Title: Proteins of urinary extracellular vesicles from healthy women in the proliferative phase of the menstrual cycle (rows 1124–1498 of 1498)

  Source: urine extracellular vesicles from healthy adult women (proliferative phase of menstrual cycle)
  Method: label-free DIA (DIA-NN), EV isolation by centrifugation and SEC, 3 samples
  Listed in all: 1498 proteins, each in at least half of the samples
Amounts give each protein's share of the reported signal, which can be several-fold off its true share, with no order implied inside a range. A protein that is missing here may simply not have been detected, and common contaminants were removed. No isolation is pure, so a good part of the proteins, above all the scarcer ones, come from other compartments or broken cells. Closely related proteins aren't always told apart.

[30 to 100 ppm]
  A2ML1 (Alpha-2-macroglobulin-like protein 1)	usual location: secreted
  AAMDC (Mth938 domain-containing protein)	usual location: cytoplasm
  ADIRF (Adipogenesis regulatory factor)	usual location: nucleus
  AOC3 (Amine oxidase [copper-containing] 3)	usual location: cell membrane
  AP1B1 (AP-1 complex subunit beta-1)	usual location: Golgi and cytoplasmic vesicle
  AP2M1 (AP-2 complex subunit mu)	usual location: cell membrane and membrane
  ARF4 (ADP-ribosylation factor 4)	usual location: Golgi and membrane
  ARHGAP39 (Rho GTPase-activating protein 39)	usual location: nucleus
  ARHGAP6 (Rho GTPase-activating protein 6)	usual location: cytoplasm
  ASAP2 (Arf-GAP with SH3 domain, ANK repeat and PH domain-containing protein 2)	usual location: cytoplasm and Golgi
  ATP6AP1 (V-type proton ATPase subunit S1)	usual location: endoplasmic reticulum and cytoplasmic vesicle
  ATP6AP2 (Renin receptor)	usual location: endoplasmic reticulum and lysosome
  ATP6V1C1 (V-type proton ATPase subunit C 1)	usual location: cytoplasmic vesicle and secretory vesicle
  AXL (Tyrosine-protein kinase receptor UFO)	usual location: cell membrane
  BANF1 (Barrier-to-autointegration factor)	usual location: nucleus and chromosome
  BAX (Apoptosis regulator BAX)	usual location: mitochondrion and cytoplasm
  BLNK (B-cell linker protein)	usual location: cytoplasm and cell membrane
  BPNT1 (3'(2'),5'-bisphosphate nucleotidase 1)
  CAB39L (Calcium-binding protein 39-like)
  CAND1 (Cullin-associated NEDD8-dissociated protein 1)	usual location: cytoplasm and nucleus
  CCDC198 (Factor associated with metabolism and energy)	usual location: cell membrane and cytoplasmic vesicle
  CCT2 (T-complex protein 1 subunit beta)	usual location: cytoplasm
  CCT5 (T-complex protein 1 subunit epsilon)	usual location: cytoplasm and cytoskeleton
  CDC42BPB (Serine/threonine-protein kinase MRCK beta)	usual location: cytoplasm and cell membrane
  CHP1 (Calcineurin B homologous protein 1)	usual location: nucleus and cytoplasm
  CNN3 (Calponin-3)
  CPA4 (Carboxypeptidase A4)	usual location: secreted
  DCDC2 (Doublecortin domain-containing protein 2)	usual location: cell projection and cilium
  DCXR (L-xylulose reductase)	usual location: membrane
  DDX19A/DDX19B (ATP-dependent RNA helicase DDX19A)	usual location: cytoplasm and nucleus
  DOP1B (Protein DOP1B)	usual location: early endosome membrane and Golgi
  DUSP3 (Dual specificity protein phosphatase 3)	usual location: nucleus and cytoplasm
  EPHX2 (Bifunctional epoxide hydrolase 2)	usual location: cytoplasm and peroxisome
  ERICH5 (Glutamate-rich protein 5)
  GDI1 (Rab GDP dissociation inhibitor alpha)	usual location: cytoplasm and Golgi
  GLB1 (Beta-galactosidase)	usual location: lysosome and cytoplasm
  GMFB (Glia maturation factor beta)
  GSK3A (Glycogen synthase kinase-3 alpha)
  GSS (Glutathione synthetase)
  GSTA2 (Glutathione S-transferase A2)	usual location: cytoplasm
  GSTT1 (Glutathione S-transferase theta-1)	usual location: cytoplasm
  HDAC11 (Histone deacetylase 11)	usual location: nucleus
  IGFBP7 (Insulin-like growth factor-binding protein 7)	usual location: secreted
  IGHA2 (Immunoglobulin heavy constant alpha 2)	usual location: secreted and cell membrane
  ILDR1 (Immunoglobulin-like domain-containing receptor 1)	usual location: cell membrane and cell junction
  IQGAP2 (Ras GTPase-activating-like protein IQGAP2)
  ITGB3 (Integrin beta-3)	usual location: cell membrane and cell projection
  ITGB5 (Integrin beta-5)	usual location: cell membrane
  KIF3A (Kinesin-like protein KIF3A)	usual location: cytoplasm and cytoskeleton
  KIF3B (Kinesin-like protein KIF3B)	usual location: cytoplasm and cytoskeleton
  LIMS1 (LIM and senescent cell antigen-like-containing domain protein 1)	usual location: cell junction and focal adhesion
  MAGI1 (Membrane-associated guanylate kinase, WW and PDZ domain-containing protein 1)	usual location: cell junction and tight junction
  MEGF8 (Multiple epidermal growth factor-like domains protein 8)	usual location: membrane
  MICALL1 (MICAL-like protein 1)	usual location: recycling endosome membrane and late endosome membrane
  MRAS (Ras-related protein M-Ras)	usual location: cell membrane
  NARS1 (Asparagine--tRNA ligase, cytoplasmic)	usual location: cytoplasm
  NEBL (Nebulette)	usual location: cytoplasm
  NECTIN2 (Nectin-2)	usual location: cell membrane
  NFASC (Neurofascin)	usual location: cell membrane and cell junction
  NOS1AP (Carboxyl-terminal PDZ ligand of neuronal nitric oxide synthase protein)	usual location: cell projection and filopodium
  NPC1 (NPC intracellular cholesterol transporter 1)	usual location: late endosome membrane and lysosome
  NPEPPS (Puromycin-sensitive aminopeptidase)	usual location: cytoplasm and cytosol
  NTPCR (Cancer-related nucleoside-triphosphatase)
  NUDT4 (Diphosphoinositol polyphosphate phosphohydrolase 2)	usual location: cytoplasm
  OPLAH (5-oxoprolinase)	usual location: cytoplasm and cytosol
  OTUB1 (Ubiquitin thioesterase OTUB1)	usual location: cytoplasm
  PAFAH1B1 (Platelet-activating factor acetylhydrolase IB subunit beta)	usual location: cytoplasm and cytoskeleton
  PAK2 (Serine/threonine-protein kinase PAK 2)	usual location: cytoplasm and nucleus
  PFKL (ATP-dependent 6-phosphofructokinase, liver type)	usual location: cytoplasm
  PICALM (Phosphatidylinositol-binding clathrin assembly protein)	usual location: cell membrane and membrane
  PIK3R2 (Phosphatidylinositol 3-kinase regulatory subunit beta)
  PIN4 (Peptidyl-prolyl cis-trans isomerase NIMA-interacting 4)	usual location: nucleus and nucleolus
  PIP4K2C (Phosphatidylinositol 5-phosphate 4-kinase type-2 gamma)	usual location: endoplasmic reticulum and cytoplasm
  PIP4P1 (Type 1 phosphatidylinositol 4,5-bisphosphate 4-phosphatase)	usual location: late endosome membrane and lysosome
  PKHD1 (Fibrocystin)	usual location: cell membrane and cytoplasm
  PLEKHA1 (Pleckstrin homology domain-containing family A member 1)	usual location: cytoplasm and cell membrane
  PPM1A (Protein phosphatase 1A)	usual location: nucleus and cytoplasm
  PRKAA1 (5'-AMP-activated protein kinase catalytic subunit alpha-1)	usual location: cytoplasm and nucleus
  PRXL2B (Prostamide/prostaglandin F synthase)	usual location: cytoplasm and cytosol
  PSMC5 (26S proteasome regulatory subunit 8)	usual location: cytoplasm and nucleus
  PTER (N-acetyltaurine hydrolase)	usual location: cytoplasm and cytosol
  PTP4A2 (Protein tyrosine phosphatase type IVA 2)	usual location: cell membrane and early endosome
  RAB11FIP2 (Rab11 family-interacting protein 2)	usual location: cell projection and phagocytic cup
  RAB18 (Ras-related protein Rab-18)	usual location: endoplasmic reticulum and Golgi
  RAB32 (Ras-related protein Rab-32)	usual location: mitochondrion and cytoplasmic vesicle
  RAC2 (Ras-related C3 botulinum toxin substrate 2)	usual location: cytoplasm
  RANBP1 (Ran-specific GTPase-activating protein)
  RAP1GAP (Rap1 GTPase-activating protein 1)	usual location: Golgi
  REPS1 (RalBP1-associated Eps domain-containing protein 1)	usual location: membrane and clathrin-coated pit
  REPS2 (RalBP1-associated Eps domain-containing protein 2)	usual location: cytoplasm
  RHOQ (Rho-related GTP-binding protein RhoQ)	usual location: cytoplasm and cell membrane
  RPS3 (Small ribosomal subunit protein uS3)	usual location: cytoplasm and nucleus
  SBDS (Ribosome maturation protein SBDS)	usual location: cytoplasm and nucleus
  SDR9C7 (Short-chain dehydrogenase/reductase family 9C member 7)	usual location: cytoplasm
  SERPINB2 (Plasminogen activator inhibitor 2)	usual location: cytoplasm and secreted
  SH3GL2 (Endophilin-A1)	usual location: cytoplasm and membrane
  SH3TC1 (SH3 domain and tetratricopeptide repeat-containing protein 1)
  SHC1 (SHC-transforming protein 1)	usual location: cytoplasm and cell junction
  SLC2A13 (Proton myo-inositol cotransporter)	usual location: cell membrane
  SLC46A1 (Proton-coupled folate transporter)	usual location: cell membrane and apical cell membrane
  SLC9A3 (Sodium/hydrogen exchanger 3)	usual location: apical cell membrane and cell membrane
  SNAP29 (Synaptosomal-associated protein 29)	usual location: cytoplasm and Golgi
  SQSTM1 (Sequestosome-1)	usual location: cytoplasmic vesicle and autophagosome
  STAM2 (Signal transducing adapter molecule 2)	usual location: cytoplasm and early endosome membrane
  STK4 (Serine/threonine-protein kinase 4)	usual location: cytoplasm and nucleus
  STRADB (STE20-related kinase adapter protein beta)	usual location: nucleus and cytoplasm
  STUB1 (E3 ubiquitin-protein ligase CHIP)	usual location: cytoplasm and nucleus
  STX2 (Syntaxin-2)	usual location: membrane
  SULT1C2 (Sulfotransferase 1C2)	usual location: cytoplasm and lysosome
  SYT7 (Synaptotagmin-7)	usual location: cell membrane and presynaptic cell membrane
  TBC1D24 (TBC1 domain family member 24)	usual location: cell membrane and cytoplasm
  TBCA (Tubulin-specific chaperone A)	usual location: cytoplasm and cytoskeleton
  TCP1 (T-complex protein 1 subunit alpha)	usual location: cytoplasm and cytosol
  TNK1 (Non-receptor tyrosine-protein kinase TNK1)	usual location: cytoplasm and membrane
  TNKS1BP1 (182 kDa tankyrase-1-binding protein)	usual location: nucleus and cytoplasm
  UPK3BL1/UPK3BL2 (Uroplakin-3b-like protein 1)	usual location: membrane
  VAV2 (Guanine nucleotide exchange factor VAV2)
  VNN1 (Pantetheinase)	usual location: cell membrane
  VPS35 (Vacuolar protein sorting-associated protein 35)	usual location: cytoplasm and membrane
  WDR48 (WD repeat-containing protein 48)	usual location: nucleus and cytoplasm

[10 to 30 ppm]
  AACS (Acetoacetyl-CoA synthetase)	usual location: cytoplasm and cytosol
  AARS1 (Alanine--tRNA ligase, cytoplasmic)	usual location: cytoplasm and nucleus
  ABCB6 (ATP-binding cassette sub-family B member 6)	usual location: cell membrane and mitochondrion
  ACAT2 (Acetyl-CoA acetyltransferase, cytosolic)	usual location: cytoplasm and cytosol
  ACTN1 (Alpha-actinin-1)	usual location: cytoplasm and cytoskeleton
  ADCY3 (Adenylate cyclase type 3)	usual location: cell membrane and cytoplasm
  ADGRG6 (Adhesion G-protein coupled receptor G6)	usual location: cell membrane
  ADSS2 (Adenylosuccinate synthetase isozyme 2)	usual location: cytoplasm and mitochondrion
  AFDN (Afadin)	usual location: cell junction and adherens junction
  AGFG2 (Arf-GAP domain and FG repeat-containing protein 2)
  AHSA1 (Activator of 90 kDa heat shock protein ATPase homolog 1)	usual location: cytoplasm and cytosol
  AKR1C2 (Aldo-keto reductase family 1 member C2)	usual location: cytoplasm and cytosol
  AKR7A3 (Aldo-keto reductase family 7 member A3)	usual location: cytoplasm
  ALPI (Intestinal-type alkaline phosphatase)	usual location: cell membrane
  ANKS1A (Ankyrin repeat and SAM domain-containing protein 1A)	usual location: cytoplasm and cell projection
  AOC1 (Diamine oxidase [copper-containing])	usual location: secreted and extracellular space
  APOL4 (Apolipoprotein L4)	usual location: secreted
  ARHGAP29 (Rho GTPase-activating protein 29)
  ATG3 (Ubiquitin-like-conjugating enzyme ATG3)	usual location: cytoplasm
  ATOX1 (Copper transport protein ATOX1)
  ATP13A3 (Polyamine-transporting ATPase 13A3)	usual location: recycling endosome membrane and early endosome membrane
  ATP2B4 (Plasma membrane calcium-transporting ATPase 4)	usual location: cell membrane and cell projection
  B2M (Beta-2-microglobulin)	usual location: secreted and cell surface
  BAG3 (BAG family molecular chaperone regulator 3)	usual location: nucleus and cytoplasm
  BIN3 (Bridging integrator 3)	usual location: cytoplasm and cytoskeleton
  BRD3OS (Uncharacterized protein BRD3OS)
  CA12 (Carbonic anhydrase 12)	usual location: membrane and cell membrane
  CACNA2D2 (Voltage-dependent calcium channel subunit alpha-2/delta-2)	usual location: membrane
  CAMK2D (Calcium/calmodulin-dependent protein kinase type II subunit delta)	usual location: cell membrane and sarcolemma
  CANT1 (Soluble calcium-activated nucleotidase 1)	usual location: endoplasmic reticulum and Golgi
  CAST (Calpastatin)
  CCDC50 (Coiled-coil domain-containing protein 50)	usual location: cytoplasm
  CCT6A (T-complex protein 1 subunit zeta)	usual location: cytoplasm
  CCT7 (T-complex protein 1 subunit eta)	usual location: cytoplasm
  CD177 (CD177 antigen)	usual location: cell membrane and membrane raft
  CDC42BPA (Serine/threonine-protein kinase MRCK alpha)	usual location: cytoplasm and cell projection
  CDK16 (Cyclin-dependent kinase 16)	usual location: cytoplasm and cytoplasmic vesicle
  CDKL3 (Cyclin-dependent kinase-like 3)	usual location: cytoplasm
  CERK (Ceramide kinase)	usual location: cytoplasm and cell membrane
  CLIC4 (Chloride intracellular channel protein 4)	usual location: cytoplasm and cytoskeleton
  CLNK (Cytokine-dependent hematopoietic cell linker)	usual location: cytoplasm
  COL1A2 (Collagen alpha-2(I) chain)	usual location: secreted and extracellular space
  CORO7 (Coronin-7)	usual location: Golgi and cytoplasmic vesicle
  CP (Ceruloplasmin)	usual location: secreted
  CRYZ (Quinone oxidoreductase)	usual location: cytoplasm
  CSE1L (Exportin-2)	usual location: cytoplasm and nucleus
  CSNK1G1 (Casein kinase I isoform gamma-1)	usual location: cytoplasm
  CUL3 (Cullin-3)	usual location: nucleus and Golgi
  CYYR1 (Cysteine and tyrosine-rich protein 1)	usual location: membrane
  DDR1 (Epithelial discoidin domain-containing receptor 1)	usual location: cell membrane and secreted
  DEPTOR (DEP domain-containing mTOR-interacting protein)	usual location: lysosome
  DNAJC7 (DnaJ homolog subfamily C member 7)	usual location: cytoplasm and nucleus
  DOCK9 (Dedicator of cytokinesis protein 9)	usual location: endomembrane system
  DPP3 (Dipeptidyl peptidase 3)	usual location: cytoplasm and cytosol
  DPP6 (A-type potassium channel modulatory protein DPP6)	usual location: cell membrane
  DPYS (Dihydropyrimidinase)
  DTX1 (E3 ubiquitin-protein ligase DTX1)	usual location: cytoplasm and nucleus
  DTX4 (E3 ubiquitin-protein ligase DTX4)	usual location: cytoplasm
  DUOX2 (Dual oxidase 2)	usual location: apical cell membrane and cell junction
  DYNC1H1 (Cytoplasmic dynein 1 heavy chain 1)	usual location: cytoplasm and cytoskeleton
  DYNC1I2 (Cytoplasmic dynein 1 intermediate chain 2)	usual location: cytoplasm and cytoskeleton
  EDF1 (Endothelial differentiation-related factor 1)	usual location: cytoplasm and nucleus
  EEIG1 (Early estrogen-induced gene 1 protein)	usual location: nucleus and cytoplasm
  EFHD2 (EF-hand domain-containing protein D2)	usual location: membrane raft
  EIF5 (Eukaryotic translation initiation factor 5)	usual location: cytoplasm
  ELOB (Elongin-B)	usual location: nucleus
  ELOC (Elongin-C)	usual location: nucleus
  EMCN (Endomucin)	usual location: cell membrane and membrane
  ENPP3 (Ectonucleotide pyrophosphatase/phosphodiesterase family member 3)	usual location: cell membrane and apical cell membrane
  ENPP6 (Glycerophosphocholine cholinephosphodiesterase ENPP6)	usual location: cell membrane
  ENTPD3 (Ectonucleoside triphosphate diphosphohydrolase 3)	usual location: cell membrane
  EPB41L1 (Band 4.1-like protein 1)	usual location: cytoplasm and cytoskeleton
  EPB41L4A (Band 4.1-like protein 4A)	usual location: cytoplasm and cytoskeleton
  EXOC4 (Exocyst complex component 4)	usual location: midbody and midbody ring
  EXOC6B (Exocyst complex component 6B)
  FGA (Fibrinogen alpha chain)	usual location: secreted
  FHL2 (Four and a half LIM domains protein 2)	usual location: cytoplasm and nucleus
  GALE (UDP-glucose 4-epimerase)
  GAPVD1 (GTPase-activating protein and VPS9 domain-containing protein 1)	usual location: membrane and endosome
  GARS1 (Glycine--tRNA ligase)	usual location: cytoplasm and cell projection
  GAS6 (Growth arrest-specific protein 6)	usual location: secreted
  GBE1 (1,4-alpha-glucan-branching enzyme)
  GCLC (Glutamate--cysteine ligase catalytic subunit)
  GIPC2 (PDZ domain-containing protein GIPC2)	usual location: cytoplasm
  GOLGA7 (Golgin subfamily A member 7)	usual location: Golgi
  GPM6A (Neuronal membrane glycoprotein M6-a)	usual location: cell membrane and cell projection
  GPT (Alanine aminotransferase 1)	usual location: cytoplasm
  GRB10 (Growth factor receptor-bound protein 10)	usual location: cytoplasm
  GRK6 (G protein-coupled receptor kinase 6)	usual location: membrane
  GUK1 (Guanylate kinase)	usual location: photoreceptor inner segment and cytoplasm
  HDHD2 (Haloacid dehalogenase-like hydrolase domain-containing protein 2)
  HLA-B (HLA class I histocompatibility antigen, B alpha chain)	usual location: cell membrane and endoplasmic reticulum
  HOMER3 (Homer protein homolog 3)	usual location: cytoplasm and postsynaptic density
  HSPA4L (Heat shock 70 kDa protein 4L)	usual location: cytoplasm and nucleus
  IFT140 (Intraflagellar transport protein 140 homolog)	usual location: cytoplasm and cytoskeleton
  IFT172 (Intraflagellar transport protein 172 homolog)	usual location: cell projection and cilium
  IFT22 (Intraflagellar transport protein 22 homolog)	usual location: cell projection and cilium
  IFT74 (Intraflagellar transport protein 74 homolog)	usual location: cell projection and cilium
  IGHV3-30/IGHV3-30-5 (Immunoglobulin heavy variable 3-30)	usual location: secreted and cell membrane
  IL6ST (Interleukin-6 receptor subunit beta)	usual location: cell membrane and secreted
  ILDR2 (Immunoglobulin-like domain-containing receptor 2)	usual location: endoplasmic reticulum and cell junction
  ITGB8 (Integrin beta-8)	usual location: cell membrane
  JAK1 (Tyrosine-protein kinase JAK1)	usual location: endomembrane system
  KCTD3 (BTB/POZ domain-containing protein KCTD3)	usual location: cell membrane
  KIAA1549 (UPF0606 protein KIAA1549)	usual location: membrane and cell projection
  KIF13B (Kinesin-like protein KIF13B)	usual location: cytoplasm and cytoskeleton
  KLC2 (Kinesin light chain 2)	usual location: cytoplasm and cytoskeleton
  KLC4 (Kinesin light chain 4)	usual location: cytoplasm and cytoskeleton
  KPNB1 (Importin subunit beta-1)	usual location: cytoplasm and nucleus
  LIMA1 (LIM domain and actin-binding protein 1)	usual location: cytoplasm and cell junction
  LMNA (Prelamin-A/C)	usual location: nucleus and nucleoplasm
  LMTK2 (Serine/threonine-protein kinase LMTK2)	usual location: membrane
  LPP (Lipoma-preferred partner)	usual location: nucleus and cytoplasm
  LRATD2 (Protein LRATD2)
  LSR (Lipolysis-stimulated lipoprotein receptor)	usual location: cell membrane and cell junction
  LZTFL1 (Leucine zipper transcription factor-like protein 1)	usual location: cytoplasm
  MEMO1 (Protein MEMO1)
  MGRN1 (E3 ubiquitin-protein ligase MGRN1)	usual location: early endosome and cytoplasm
  MLF2 (Myeloid leukemia factor 2)	usual location: cytoplasm and nucleus
  MMRN2 (Multimerin-2)	usual location: secreted and extracellular space
  MPO (Myeloperoxidase)	usual location: lysosome
  MTMR12 (Myotubularin-related protein 12)	usual location: cytoplasm and sarcoplasmic reticulum
  MTURN (Maturin)	usual location: cytoplasm
  MXRA5 (Matrix-remodeling-associated protein 5)	usual location: secreted
  NAGLU (Alpha-N-acetylglucosaminidase)	usual location: lysosome
  NAP1L4 (Nucleosome assembly protein 1-like 4)	usual location: nucleus and cytoplasm
  NDRG2 (Protein NDRG2)	usual location: cytoplasm and perinuclear region
  NIT1 (Deaminated glutathione amidase)	usual location: mitochondrion and cytoplasm
  NSFL1C (NSFL1 cofactor p47)	usual location: nucleus and Golgi
  NUDCD2 (NudC domain-containing protein 2)	usual location: chromosome and centromere
  ORM1 (Alpha-1-acid glycoprotein 1)	usual location: secreted
  OSTM1 (Osteopetrosis-associated transmembrane protein 1)	usual location: lysosome
  OTUD7B (OTU domain-containing protein 7B)	usual location: cytoplasm and nucleus
  PAICS (Bifunctional phosphoribosylaminoimidazole carboxylase/phosphoribosylaminoimidazole succinocarboxamide synthetase)
  PCNX4 (Pecanex-like protein 4)	usual location: membrane
  PCYT2 (Ethanolamine-phosphate cytidylyltransferase)
  PDE10A (cAMP and cAMP-inhibited cGMP 3',5'-cyclic phosphodiesterase 10A)	usual location: cytoplasm and cytosol
  PELI1 (E3 ubiquitin-protein ligase pellino homolog 1)	usual location: chromosome
  PGLYRP2 (N-acetylmuramoyl-L-alanine amidase)	usual location: secreted and membrane
  PHLDA3 (Pleckstrin homology-like domain family A member 3)	usual location: cytoplasm and membrane
  PI4KA (Phosphatidylinositol 4-kinase alpha)	usual location: cytoplasm and cell membrane
  PKP3 (Plakophilin-3)	usual location: nucleus and cell junction
  PLCB1 (1-phosphatidylinositol 4,5-bisphosphate phosphodiesterase beta-1)	usual location: nucleus and cytoplasm
  PLCB4 (1-phosphatidylinositol 4,5-bisphosphate phosphodiesterase beta-4)	usual location: cell membrane
  PLCD3 (1-phosphatidylinositol 4,5-bisphosphate phosphodiesterase delta-3)	usual location: membrane and cytoplasm
  PLSCR4 (Phospholipid scramblase 4)	usual location: cell membrane and nucleus
  PLXNB2 (Plexin-B2)	usual location: cell membrane
  PPM1B (Protein phosphatase 1B)	usual location: cytoplasm and cytosol
  PPME1 (Protein phosphatase methylesterase 1)
  PPP1R21 (Protein phosphatase 1 regulatory subunit 21)	usual location: early endosome
  PRKAR1A (cAMP-dependent protein kinase type I-alpha regulatory subunit)	usual location: cell membrane
  PSAPL1 (Proactivator polypeptide-like 1)	usual location: secreted
  PSMA3 (Proteasome subunit alpha type-3)	usual location: cytoplasm and nucleus
  PSMA5 (Proteasome subunit alpha type-5)	usual location: cytoplasm and nucleus
  PSMC3 (26S proteasome regulatory subunit 6A)	usual location: cytoplasm and nucleus
  PVR (Poliovirus receptor)	usual location: cell membrane and secreted
  Q6ZSR9 (Uncharacterized protein FLJ45252)
  RAB17 (Ras-related protein Rab-17)	usual location: recycling endosome membrane and melanosome
  RAP2C (Ras-related protein Rap-2c)	usual location: cytoplasm and recycling endosome membrane
  RASA2 (Ras GTPase-activating protein 2)	usual location: cytoplasm and perinuclear region
  RASAL1 (RasGAP-activating-like protein 1)
  RFFL (E3 ubiquitin-protein ligase rififylin)	usual location: cytoplasm and cytosol
  RGS19 (Regulator of G-protein signaling 19)	usual location: membrane
  RHOBTB3 (Rho-related BTB domain-containing protein 3)	usual location: Golgi
  RHPN1 (Rhophilin-1)
  RNASE1 (Ribonuclease pancreatic)	usual location: secreted
  RNF167 (E3 ubiquitin-protein ligase RNF167)	usual location: lysosome and endosome membrane
  RPL4 (Large ribosomal subunit protein uL4)	usual location: cytoplasm
  RPS6KA3 (Ribosomal protein S6 kinase alpha-3)	usual location: nucleus and cytoplasm
  RSPRY1 (RING finger and SPRY domain-containing protein 1)	usual location: secreted
  RTCB (RNA-splicing ligase RtcB homolog)	usual location: nucleus and cytoplasm
  SCAMP1 (Secretory carrier-associated membrane protein 1)	usual location: Golgi and recycling endosome membrane
  SEC23B (Protein transport protein Sec23B)	usual location: cytoplasmic vesicle and copii-coated vesicle membrane
  SEC24C (Protein transport protein Sec24C)	usual location: cytoplasmic vesicle and copii-coated vesicle membrane
  SEPTIN7 (Septin-7)	usual location: cytoplasm and chromosome
  SEPTIN9 (Septin-9)	usual location: cytoplasm and cytoskeleton
  SERPINA7 (Thyroxine-binding globulin)	usual location: secreted
  SH3TC2 (SH3 domain and tetratricopeptide repeat-containing protein 2)
  SKAP1 (Src kinase-associated phosphoprotein 1)	usual location: cytoplasm and nucleus
  SKP1 (S-phase kinase-associated protein 1)
  SLC17A3 (Sodium-dependent phosphate transport protein 4)	usual location: endoplasmic reticulum and cell membrane
  SLC22A13 (Solute carrier family 22 member 13)	usual location: apical cell membrane
  SLC22A8 (Organic anion transporter 3)	usual location: basolateral cell membrane
  SLC26A11 (Sodium-independent sulfate anion transporter)	usual location: cell membrane and lysosome
  SLC36A2 (Proton-coupled amino acid transporter 2)	usual location: cell membrane and endoplasmic reticulum
  SLC5A8 (Sodium-coupled monocarboxylate transporter 1)	usual location: apical cell membrane
  SLC7A8 (Large neutral amino acids transporter small subunit 2)	usual location: cell membrane and basolateral cell membrane
  SMS (Spermine synthase)
  SMURF1 (E3 ubiquitin-protein ligase SMURF1)	usual location: cytoplasm and cell membrane
  SND1 (Staphylococcal nuclease domain-containing protein 1)	usual location: cytoplasm and nucleus
  SNRPD3 (Small nuclear ribonucleoprotein Sm D3)	usual location: cytoplasm and cytosol
  SNX2 (Sorting nexin-2)	usual location: early endosome membrane and cell projection
  SNX6 (Sorting nexin-6)	usual location: early endosome and early endosome membrane
  SOWAHC (Ankyrin repeat domain-containing protein SOWAHC)
  SPAG1 (Sperm-associated antigen 1)	usual location: cytoplasm and dynein axonemal particle
  SPAG9 (C-Jun-amino-terminal kinase-interacting protein 4)	usual location: cytoplasm and perinuclear region
  SPINK5 (Serine protease inhibitor Kazal-type 5)	usual location: secreted
  SPINT1 (Kunitz-type protease inhibitor 1)	usual location: secreted and cytoplasm
  SRGAP2 (SLIT-ROBO Rho GTPase-activating protein 2)	usual location: cell membrane and cell projection
  STAM (Signal transducing adapter molecule 1)	usual location: cytoplasm and early endosome membrane
  STAT1 (Signal transducer and activator of transcription 1-alpha/beta)	usual location: cytoplasm and nucleus
  STK3 (Serine/threonine-protein kinase 3)	usual location: cytoplasm and nucleus
  STK38 (Serine/threonine-protein kinase 38)	usual location: nucleus and cytoplasm
  STRAP (Serine-threonine kinase receptor-associated protein)	usual location: cytoplasm and nucleus
  STXBP3 (Syntaxin-binding protein 3)	usual location: cytoplasm and cytosol
  SUSD2 (Sushi domain-containing protein 2)	usual location: cell membrane
  TBC1D10B (TBC1 domain family member 10B)	usual location: cytoplasm and cell membrane
  TJP2 (Tight junction protein 2)	usual location: cell junction and adherens junction
  TLN1 (Talin-1)	usual location: cell projection and ruffle membrane
  TMEM106A (Transmembrane protein 106A)	usual location: cell membrane
  TMEM106B (Transmembrane protein 106B)	usual location: late endosome membrane and lysosome
  TNC (Tenascin)	usual location: secreted and extracellular space
  TOMM34 (Mitochondrial import receptor subunit TOM34)	usual location: cytoplasm and mitochondrion
  TPMT (Thiopurine S-methyltransferase)	usual location: cytoplasm
  TPPP3 (Tubulin polymerization-promoting protein family member 3)	usual location: cytoplasm and cytoskeleton
  TPT1 (Translationally-controlled tumor protein)	usual location: cytoplasm
  TRIOBP (TRIO and F-actin-binding protein)	usual location: nucleus and cytoplasm
  TRIP10 (Cdc42-interacting protein 4)	usual location: cytoplasm and cytoskeleton
  TSPAN4 (Tetraspanin-4)	usual location: cell membrane
  TSPAN6 (Tetraspanin-6)	usual location: membrane
  TSPAN7 (Tetraspanin-7)	usual location: membrane
  TULP3 (Tubby-related protein 3)	usual location: nucleus and cell membrane
  TXNIP (Thioredoxin-interacting protein)	usual location: cytoplasm and nucleus
  TYRO3 (Tyrosine-protein kinase receptor TYRO3)	usual location: cell membrane
  USP14 (Ubiquitin carboxyl-terminal hydrolase 14)	usual location: cytoplasm and cell membrane
  USP8 (Ubiquitin carboxyl-terminal hydrolase 8)	usual location: cytoplasm and nucleus
  WASF3 (Actin-binding protein WASF3)	usual location: cytoplasm and cytoskeleton
  WDR20 (WD repeat-containing protein 20)	usual location: cytoplasm and nucleus
  WDR37 (WD repeat-containing protein 37)	usual location: cytoplasm and nucleus
  XPNPEP1 (Xaa-Pro aminopeptidase 1)	usual location: cytoplasm and cytosol
  YAP1 (Transcriptional coactivator YAP1)	usual location: cytoplasm and nucleus
  YARS1 (Tyrosine--tRNA ligase, cytoplasmic)	usual location: cytoplasm and nucleus
  ZFAND2B (AN1-type zinc finger protein 2B)	usual location: endoplasmic reticulum

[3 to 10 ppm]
  AOX1 (Aldehyde oxidase)	usual location: cytoplasm
  ATP11A (Phospholipid-transporting ATPase IH)	usual location: cell membrane and early endosome
  DIP2A (Disco-interacting protein 2 homolog A)	usual location: cell membrane and mitochondrion
  DOK5 (Docking protein 5)
  DPYSL2 (Dihydropyrimidinase-related protein 2)	usual location: cytoplasm and cytosol
  EPS15L1 (Epidermal growth factor receptor substrate 15-like 1)	usual location: cell membrane and nucleus
  GDA (Guanine deaminase)
  IDE (Insulin-degrading enzyme)	usual location: cytoplasm and cytosol
  IFI30 (Gamma-interferon-inducible lysosomal thiol reductase)	usual location: secreted and lysosome
  IGKV1-5 (Immunoglobulin kappa variable 1-5)	usual location: secreted and cell membrane
  INPPL1 (Phosphatidylinositol 3,4,5-trisphosphate 5-phosphatase 2)	usual location: cytoplasm and cytosol
  LCMT1 (Leucine carboxyl methyltransferase 1)
  LYPD3 (Ly6/PLAUR domain-containing protein 3)	usual location: cell membrane
  NKIRAS2 (NF-kappa-B inhibitor-interacting Ras-like protein 2)	usual location: cytoplasm
  OSTF1 (Osteoclast-stimulating factor 1)	usual location: cytoplasm
  PI3 (Elafin)	usual location: secreted
  PYGB (Glycogen phosphorylase, brain form)
  RNF149 (E3 ubiquitin-protein ligase RNF149)	usual location: membrane
  TDRP (Testis development-related protein)	usual location: nucleus and cytoplasm
  TGM2 (Protein-glutamine gamma-glutamyltransferase 2)	usual location: cytoplasm and cytosol
  TNK2 (Activated CDC42 kinase 1)	usual location: cell membrane and nucleus
  TRAF7 (E3 ubiquitin-protein ligase TRAF7)	usual location: cytoplasmic vesicle and cytoplasm